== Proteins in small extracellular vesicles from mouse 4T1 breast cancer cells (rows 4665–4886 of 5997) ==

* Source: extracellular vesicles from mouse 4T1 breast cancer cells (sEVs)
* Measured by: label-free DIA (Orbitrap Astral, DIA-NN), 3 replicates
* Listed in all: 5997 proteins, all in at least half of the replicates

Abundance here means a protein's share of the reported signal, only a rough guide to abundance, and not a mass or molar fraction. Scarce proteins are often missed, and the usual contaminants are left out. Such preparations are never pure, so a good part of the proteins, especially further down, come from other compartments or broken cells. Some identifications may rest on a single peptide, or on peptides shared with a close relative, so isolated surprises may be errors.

rank	symbol	name	share (ppm)	detected_in	usual_location
4665	Polr2g	DNA-directed RNA polymerase II subunit RPB7	6.6	3/3	nucleus
4666	Pawr	PRKC apoptosis WT1 regulator protein	6.6	3/3	cytoplasm and nucleus
4667	Fcf1	rRNA-processing protein FCF1 homolog	6.6	3/3	nucleus and nucleolus
4668	Elp6	Elongator complex protein 6	6.6	3/3	cytoplasm and nucleus
4669	Haus5	HAUS augmin-like complex subunit 5	6.6	3/3	cytoplasm and cytoskeleton
4670	Acot2	Acyl-coenzyme A thioesterase 2, mitochondrial	6.6	3/3	mitochondrion
4671	Sdha	Succinate dehydrogenase [ubiquinone] flavoprotein subunit, mitochondrial	6.6	3/3	mitochondrion
4672	Dpp8	Dipeptidyl peptidase 8	6.6	3/3	cytoplasm
4673	Parp3	Protein mono-ADP-ribosyltransferase PARP3	6.6	3/3	nucleus and chromosome
4674	Map4	Microtubule-associated protein 4	6.6	3/3	cytoplasm and cytoskeleton
4675	Atxn1l	Ataxin-1-like	6.6	3/3	nucleus and cell projection
4676	Ate1	Arginyl-tRNA--protein transferase 1	6.6	3/3	nucleus and cytoplasm
4677	Mien1	Migration and invasion enhancer 1	6.6	3/3	cytoplasm and cytosol
4678	Fip1l1	Pre-mRNA 3'-end-processing factor FIP1	6.6	3/3	nucleus
4679	Rbm17	Splicing factor 45	6.6	3/3	nucleus
4680	Bcap29	B-cell receptor-associated protein 29	6.5	3/3	endoplasmic reticulum
4681	Zdhhc1	Palmitoyltransferase ZDHHC1	6.5	3/3	endosome membrane and endoplasmic reticulum
4682	Trappc13	Trafficking protein particle complex subunit 13	6.5	3/3	
4683	Ormdl3	ORM1-like protein 3	6.5	3/3	endoplasmic reticulum
4684	Mrgbp	MRG/MORF4L-binding protein	6.5	3/3	nucleus
4685	Ccdc124	Coiled-coil domain-containing protein 124	6.5	3/3	cytoplasm and cytoskeleton
4686	Lrfn4	Leucine-rich repeat and fibronectin type-III domain-containing protein 4	6.5	3/3	membrane
4687	Hmgn2	Non-histone chromosomal protein HMG-17	6.5	3/3	nucleus and cytoplasm
4688	Tmem144	Transmembrane protein 144	6.5	3/3	membrane
4689	Hint3	Adenosine 5'-monophosphoramidase HINT3	6.5	3/3	cytoplasm and nucleus
4690	Iah1	Isoamyl acetate-hydrolyzing esterase 1 homolog	6.5	3/3	
4691	Pole	DNA polymerase epsilon catalytic subunit A	6.5	3/3	nucleus
4692	Hira	Protein HIRA	6.5	3/3	nucleus and pml body
4693	Adam8	Disintegrin and metalloproteinase domain-containing protein 8	6.5	2/3	membrane
4694	Ppp1r14b	Protein phosphatase 1 regulatory subunit 14B	6.5	2/3	cytoplasm
4695	B4galt3	Beta-1,4-galactosyltransferase 3	6.5	3/3	Golgi
4696	Gnptg	N-acetylglucosamine-1-phosphotransferase subunit gamma	6.5	3/3	secreted and Golgi
4697	Yif1a	Protein YIF1A	6.5	3/3	endoplasmic reticulum and Golgi
4698	Ep400	E1A-binding protein p400	6.5	3/3	nucleus
4699	Naa20	N-alpha-acetyltransferase 20	6.5	3/3	cytoplasm and nucleus
4700	Limd2	LIM domain-containing protein 2	6.5	3/3	cytoplasm and nucleus
4701	Ube2s	Ubiquitin-conjugating enzyme E2 S	6.4	3/3	
4702	Nfkbib	NF-kappa-B inhibitor beta	6.4	3/3	cytoplasm and nucleus
4703	Gstm1	Glutathione S-transferase Mu 1	6.4	3/3	cytoplasm
4704	Lrrc26	Leucine-rich repeat-containing protein 26	6.4	3/3	cell membrane and cytoplasm
4705	Suz12	Polycomb protein Suz12	6.4	3/3	nucleus and chromosome
4706	Pgs1	CDP-diacylglycerol--glycerol-3-phosphate 3-phosphatidyltransferase, mitochondrial	6.4	3/3	mitochondrion
4707	Gnpda2	Glucosamine-6-phosphate deaminase 2	6.4	3/3	cytoplasm
4708	Nup35	Nucleoporin NUP35	6.4	3/3	nucleus and nuclear pore complex
4709	Mrps27	Small ribosomal subunit protein mS27	6.4	3/3	cytoplasm and mitochondrion
4710	Inpp5f	Phosphatidylinositide phosphatase SAC2	6.4	3/3	membrane and clathrin-coated pit
4711	Rbx1	E3 ubiquitin-protein ligase RBX1	6.4	3/3	cytoplasm and nucleus
4712	Smg5	Nonsense-mediated mRNA decay factor SMG5	6.4	3/3	cytoplasm and nucleus
4713	Pam	Peptidyl-glycine alpha-amidating monooxygenase	6.4	3/3	cytoplasmic vesicle and secretory vesicle membrane
4714	Nadsyn1	Glutamine-dependent NAD(+) synthetase	6.4	3/3	
4715	Cttnbp2nl	CTTNBP2 N-terminal-like protein	6.4	3/3	cell projection and lamellipodium
4716	Grtp1	Growth hormone-regulated TBC protein 1	6.4	3/3	
4717	Psip1	PC4 and SFRS1-interacting protein	6.4	3/3	nucleus
4718	Bspry	B box and SPRY domain-containing protein	6.4	3/3	cytoplasm and membrane
4719	Smim7	Small integral membrane protein 7	6.4	3/3	membrane
4720	Tbcel	Tubulin-specific chaperone cofactor E-like protein	6.4	3/3	cytoplasm and cytoskeleton
4721	Spag1	Sperm-associated antigen 1	6.4	3/3	cytoplasm and dynein axonemal particle
4722	Tmprss11b	Transmembrane protease serine 11B-like protein	6.4	3/3	cell membrane
4723	Ppp4r3b	Serine/threonine-protein phosphatase 4 regulatory subunit 3B	6.4	3/3	cytoplasm and cytoskeleton
4724	Sike1	Suppressor of IKBKE 1	6.3	3/3	cytoplasm
4725	Nkap	NF-kappa-B-activating protein	6.3	3/3	nucleus
4726	Lonp1	Lon protease homolog, mitochondrial	6.3	3/3	mitochondrion
4727	Cnot3	CCR4-NOT transcription complex subunit 3	6.3	3/3	nucleus and cytoplasm
4728	Timm22	Mitochondrial import inner membrane translocase subunit Tim22	6.3	2/3	mitochondrion
4729	Slc27a1	Long-chain fatty acid transport protein 1	6.3	3/3	cell membrane and mitochondrion
4730	Cobl	Protein cordon-bleu	6.3	3/3	cell membrane and cytoplasm
4731	Tpk1	Thiamine pyrophosphokinase 1	6.3	2/3	
4732	Yeats2	YEATS domain-containing protein 2	6.3	3/3	nucleus
4733	Mbp	Myelin basic protein	6.3	3/3	myelin membrane and cytoplasm
4734	Poglut3	Protein O-glucosyltransferase 3	6.3	3/3	endoplasmic reticulum
4735	Nup50	Nuclear pore complex protein Nup50	6.3	3/3	nucleus and nuclear pore complex
4736	Cds2	Phosphatidate cytidylyltransferase 2	6.3	3/3	endoplasmic reticulum
4737	Q8C5K5	Uncharacterized protein CXorf38 homolog	6.3	3/3	
4738	Emc3	ER membrane protein complex subunit 3	6.3	3/3	endoplasmic reticulum
4739	Ddx54	ATP-dependent RNA helicase DDX54	6.3	3/3	nucleus and nucleolus
4740	Rhot1	Mitochondrial Rho GTPase 1	6.3	3/3	mitochondrion
4741	Ttc7b	Tetratricopeptide repeat protein 7B	6.3	3/3	cytoplasm and cytosol
4742	Fgfr1op2	FGFR1 oncogene partner 2 homolog	6.3	3/3	cytoplasm
4743	Prepl	Prolyl endopeptidase-like	6.3	3/3	cytoplasm and cytosol
4744	Fnbp4	Formin-binding protein 4	6.3	3/3	
4745	Dok1	Docking protein 1	6.3	3/3	cytoplasm and nucleus
4746	Trmt11	tRNA (guanine(10)-N(2))-methyltransferase TRMT11	6.3	3/3	cytoplasm
4747	Clip1	CAP-Gly domain-containing linker protein 1	6.3	3/3	cytoplasm and cytoskeleton
4748	Pcnx3	Pecanex-like protein 3	6.3	3/3	membrane
4749	Arhgef18	Rho guanine nucleotide exchange factor 18	6.3	3/3	cytoplasm and cytoskeleton
4750	Pls1	Plastin-1	6.2	3/3	cytoplasm and cell projection
4751	Gfod2	Glucose-fructose oxidoreductase domain-containing protein 2	6.2	3/3	secreted and extracellular space
4752	Sapcd2	Suppressor APC domain-containing protein 2	6.2	3/3	cytoplasm and nucleus
4753	Edc3	Enhancer of mRNA-decapping protein 3	6.2	3/3	cytoplasm and p-body
4754	Ift140	Intraflagellar transport protein 140 homolog	6.2	3/3	cytoplasm and cytoskeleton
4755	Sart1	U4/U6.U5 tri-snRNP-associated protein 1	6.2	3/3	nucleus
4756	Ube2d1	Ubiquitin-conjugating enzyme E2 D1	6.2	3/3	cytoplasm
4757	Rabep1	Rab GTPase-binding effector protein 1	6.2	3/3	cytoplasm and early endosome
4758	Fer	Tyrosine-protein kinase Fer	6.2	3/3	cytoplasm and cytoskeleton
4759	Lpcat3	Lysophospholipid acyltransferase 5	6.2	3/3	endoplasmic reticulum
4760	Tram1	Translocating chain-associated membrane protein 1	6.2	3/3	endoplasmic reticulum
4761	Minpp1	Multiple inositol polyphosphate phosphatase 1	6.2	3/3	endoplasmic reticulum and secreted
4762	Sdc3	Syndecan-3	6.2	3/3	cell membrane
4763	Igfbp4	Insulin-like growth factor-binding protein 4	6.2	3/3	secreted
4764	Ddx59	Probable ATP-dependent RNA helicase DDX59	6.2	2/3	cytoplasm and nucleus
4765	Aldh1l1	Cytosolic 10-formyltetrahydrofolate dehydrogenase	6.2	3/3	cytoplasm and cytosol
4766	Styk1	Tyrosine-protein kinase STYK1	6.2	3/3	membrane
4767	Zfand1	AN1-type zinc finger protein 1	6.1	3/3	cytoplasm and stress granule
4768	Drap1	Dr1-associated corepressor	6.1	3/3	nucleus
4769	Tmem205	Transmembrane protein 205	6.1	3/3	membrane
4770	Gnl3l	Guanine nucleotide-binding protein-like 3-like protein	6.1	3/3	nucleus and nucleolus
4771	Septin5	Septin-5	6.1	3/3	cytoplasm and cytoskeleton
4772	Scai	Protein SCAI	6.1	3/3	membrane and nucleus
4773	Ago1	Protein argonaute-1	6.1	3/3	cytoplasm and p-body
4774	Prkd2	Serine/threonine-protein kinase D2	6.1	3/3	cytoplasm and cell membrane
4775	Nbr1	Next to BRCA1 gene 1 protein	6.1	3/3	cytoplasm and cytoplasmic vesicle
4776	Akt1s1	Proline-rich AKT1 substrate 1	6.1	3/3	cytoplasm and cytosol
4777	Slc30a6	Zinc transporter 6	6.1	3/3	Golgi
4778	Stt3b	Dolichyl-diphosphooligosaccharide--protein glycosyltransferase subunit STT3B	6.1	3/3	endoplasmic reticulum
4779	Dhrs9	Dehydrogenase/reductase SDR family member 9	6.1	3/3	microsome membrane and endoplasmic reticulum
4780	Ccna2	Cyclin-A2	6.1	3/3	nucleus and cytoplasm
4781	Tbc1d22a	TBC1 domain family member 22A	6.1	3/3	
4782	Ikbkg	NF-kappa-B essential modulator	6.1	3/3	cytoplasm and nucleus
4783	Itpk1	Inositol-tetrakisphosphate 1-kinase	6.1	3/3	
4784	Ccnl1	Cyclin-L1	6	3/3	nucleus and nucleoplasm
4785	Smad4	Mothers against decapentaplegic homolog 4	6	3/3	cytoplasm and nucleus
4786	Ttpal	Alpha-tocopherol transfer protein-like	6	3/3	
4787	Rnf34	E3 ubiquitin-protein ligase RNF34	6	3/3	cell membrane and endomembrane system
4788	Psme3ip1	PSME3-interacting protein	6	3/3	nucleus
4789	Cblc	E3 ubiquitin-protein ligase CBL-C	6	3/3	
4790	Ifi44	Interferon-induced protein 44	6	3/3	cytoplasm
4791	Chsy1	Chondroitin sulfate synthase 1	6	3/3	Golgi and secreted
4792	Prpf39	Pre-mRNA-processing factor 39	6	3/3	nucleus
4793	Tec	Tyrosine-protein kinase Tec	6	3/3	cytoplasm and cell membrane
4794	Phyhd1	Phytanoyl-CoA dioxygenase domain-containing protein 1	6	3/3	
4795	Pea15	Astrocytic phosphoprotein PEA-15	6	3/3	cytoplasm
4796	Paip2	Polyadenylate-binding protein-interacting protein 2	6	3/3	cytoplasm
4797	Kdm3a	Lysine-specific demethylase 3A	6	3/3	cytoplasm and nucleus
4798	Myo5b	Unconventional myosin-Vb	6	3/3	cytoplasm
4799	Lrrc58	Leucine-rich repeat-containing protein 58	6	3/3	
4800	Ptrh2	Peptidyl-tRNA hydrolase 2, mitochondrial	6	3/3	mitochondrion
4801	Spag7	Sperm-associated antigen 7	6	3/3	nucleus
4802	Dhps	Deoxyhypusine synthase	6	3/3	
4803	Commd9	COMM domain-containing protein 9	6	3/3	nucleus and cytoplasmic vesicle
4804	Arsg	Arylsulfatase G	6	3/3	lysosome
4805	Lilrb4a	Leukocyte immunoglobulin-like receptor subfamily B member 4A	6	3/3	cell membrane
4806	Znf598	E3 ubiquitin-protein ligase ZNF598	6	3/3	cytoplasm and cytosol
4807	Pop5	Ribonuclease P/MRP protein subunit POP5	6	3/3	nucleus and nucleolus
4808	Wtap	Pre-mRNA-splicing regulator WTAP	6	3/3	nucleus and nucleoplasm
4809	Mttp	Microsomal triglyceride transfer protein large subunit	6	3/3	endoplasmic reticulum and Golgi
4810	Abcb6	ATP-binding cassette sub-family B member 6	6	3/3	cell membrane and mitochondrion
4811	Atl2	Atlastin-2	6	3/3	endoplasmic reticulum
4812	E2f4	Transcription factor E2F4	6	3/3	nucleus
4813	Cmc1	COX assembly mitochondrial protein homolog	6	3/3	mitochondrion
4814	Gid4	Glucose-induced degradation protein 4 homolog	6	3/3	
4815	Haus4	HAUS augmin-like complex subunit 4	6	3/3	cytoplasm and cytoskeleton
4816	Ap4b1	AP-4 complex subunit beta-1	5.9	3/3	Golgi
4817	Wdr55	WD repeat-containing protein 55	5.9	3/3	nucleus and nucleolus
4818	Nipsnap1	Protein NipSnap homolog 1	5.9	3/3	mitochondrion
4819	Pde5a	cGMP-specific 3',5'-cyclic phosphodiesterase	5.9	3/3	
4820	Fkbp15	FK506-binding protein 15	5.9	3/3	cytoplasm and cell projection
4821	Atg9a	Autophagy-related protein 9A	5.9	3/3	preautophagosomal structure membrane and cytoplasmic vesicle
4822	Lztfl1	Leucine zipper transcription factor-like protein 1	5.9	3/3	cytoplasm
4823	Dsc2	Desmocollin-2	5.9	3/3	cell membrane and cell junction
4824	Arrb1	Beta-arrestin-1	5.9	3/3	cytoplasm and nucleus
4825	Txnl4a	Thioredoxin-like protein 4A	5.9	3/3	nucleus
4826	Tbc1d4	TBC1 domain family member 4	5.9	3/3	cytoplasm
4827	Abcf3	ATP-binding cassette sub-family F member 3	5.9	3/3	
4828	Chga	Chromogranin-A	5.9	3/3	cytoplasmic vesicle and secretory vesicle
4829	Smad5	Mothers against decapentaplegic homolog 5	5.9	3/3	cytoplasm and nucleus
4830	Lclat1	Lysocardiolipin acyltransferase 1	5.9	3/3	endoplasmic reticulum
4831	QNG1	Queuosine 5'-phosphate N-glycosylase/hydrolase	5.9	3/3	
4832	Pdlim2	PDZ and LIM domain protein 2	5.9	3/3	cytoplasm and cytoskeleton
4833	Pcdhb18	Protocadherin beta-18	5.9	3/3	cell membrane
4834	Rdh14	Retinol dehydrogenase 14	5.9	3/3	
4835	Tfip11	Tuftelin-interacting protein 11	5.9	3/3	cytoplasm and nucleus
4836	Mtarc2	Mitochondrial amidoxime reducing component 2	5.8	3/3	mitochondrion and peroxisome
4837	Tmem67	Meckelin	5.8	3/3	cell membrane and endoplasmic reticulum
4838	Plekhf1	Pleckstrin homology domain-containing family F member 1	5.8	3/3	nucleus and cytoplasm
4839	Paxbp1	PAX3- and PAX7-binding protein 1	5.8	3/3	nucleus
4840	Chst12	Carbohydrate sulfotransferase 12	5.8	3/3	Golgi
4841	Emc6	ER membrane protein complex subunit 6	5.8	3/3	endoplasmic reticulum
4842	Retreg1	Reticulophagy regulator 1	5.8	3/3	Golgi and endoplasmic reticulum
4843	Nos2	Nitric oxide synthase, inducible	5.8	3/3	cytoplasm and cytosol
4844	Cgnl1	Cingulin-like protein 1	5.8	3/3	cell junction and tight junction
4845	Nlgn4l	Neuroligin 4-like	5.8	3/3	cell membrane and postsynaptic cell membrane
4846	Col3a1	Collagen alpha-1(III) chain	5.8	3/3	secreted and extracellular space
4847	Tp53bp1	TP53-binding protein 1	5.8	3/3	nucleus and chromosome
4848	Irak4	Interleukin-1 receptor-associated kinase 4	5.8	3/3	cytoplasm
4849	Vps50	Syndetin	5.8	3/3	recycling endosome and membrane
4850	Dhdds	Dehydrodolichyl diphosphate synthase complex subunit Dhdds	5.7	3/3	endoplasmic reticulum
4851	Rap1gap	Rap1 GTPase-activating protein 1	5.7	3/3	Golgi
4852	Etfdh	Electron transfer flavoprotein-ubiquinone oxidoreductase, mitochondrial	5.7	3/3	mitochondrion
4853	Dync2i2	Cytoplasmic dynein 2 intermediate chain 2	5.7	3/3	cytoplasm and cytoskeleton
4854	Map7	Ensconsin	5.7	3/3	cytoplasm and perinuclear region
4855	Soat1	Sterol O-acyltransferase 1	5.7	3/3	endoplasmic reticulum
4856	Lactb	Serine beta-lactamase-like protein LACTB, mitochondrial	5.7	2/3	mitochondrion
4857	B9d1	B9 domain-containing protein 1	5.7	3/3	cytoplasm and cytoskeleton
4858	Gcc2	GRIP and coiled-coil domain-containing protein 2	5.7	3/3	cytoplasm and Golgi
4859	Rex1bd	Required for excision 1-B domain-containing protein	5.7	3/3	
4860	Dusp12	Dual specificity protein phosphatase 12	5.7	3/3	nucleus and cytoplasm
4861	Evi2a	Protein EVI2A	5.7	3/3	membrane
4862	Usp16	Ubiquitin carboxyl-terminal hydrolase 16	5.7	3/3	nucleus and cytoplasm
4863	Syngr2	Synaptogyrin-2	5.7	3/3	cytoplasmic vesicle membrane and cytoplasmic vesicle
4864	Usp27x	Ubiquitin carboxyl-terminal hydrolase 27	5.7	3/3	cytoplasm and cytosol
4865	Eloa	Elongin-A	5.7	3/3	nucleus
4866	Fam3a	Protein FAM3A	5.7	3/3	secreted
4867	Pdf	Peptide deformylase, mitochondrial	5.7	3/3	mitochondrion
4868	Trp53i11	Tumor protein p53-inducible protein 11	5.7	3/3	membrane
4869	Hus1	Checkpoint protein HUS1	5.7	3/3	nucleus and cytoplasm
4870	Dipk1b	Divergent protein kinase domain 1B	5.7	3/3	endoplasmic reticulum
4871	Gprasp1	G-protein coupled receptor-associated sorting protein 1	5.7	3/3	cytoplasm
4872	Ebp	3-beta-hydroxysteroid-Delta(8),Delta(7)-isomerase	5.7	3/3	endoplasmic reticulum and nucleus
4873	Sparc	SPARC	5.7	3/3	secreted and extracellular space
4874	Selenof	Selenoprotein F	5.6	3/3	endoplasmic reticulum
4875	Tagln	Transgelin	5.6	3/3	cytoplasm
4876	Vkorc1	Vitamin K epoxide reductase complex subunit 1	5.6	3/3	endoplasmic reticulum
4877	Anks1a	Ankyrin repeat and SAM domain-containing protein 1A	5.6	3/3	cytoplasm and cell projection
4878	Cx3cl1	Fractalkine	5.6	3/3	cell membrane and secreted
4879	Dop1a	Protein DOP1A	5.6	3/3	Golgi
4880	Prkaca	cAMP-dependent protein kinase catalytic subunit alpha	5.6	3/3	cytoplasm and cell membrane
4881	Zmym2	Zinc finger MYM-type protein 2	5.6	3/3	nucleus
4882	Nemp1	Nuclear envelope integral membrane protein 1	5.6	3/3	nucleus
4883	Elac2	Zinc phosphodiesterase ELAC protein 2	5.6	3/3	mitochondrion and nucleus
4884	Akap10	A-kinase anchor protein 10, mitochondrial	5.6	3/3	mitochondrion and membrane
4885	Prkra	Interferon-inducible double-stranded RNA-dependent protein kinase activator A	5.6	3/3	cytoplasm and perinuclear region
4886	Fkbp9	Peptidyl-prolyl cis-trans isomerase FKBP9	5.6	3/3	endoplasmic reticulum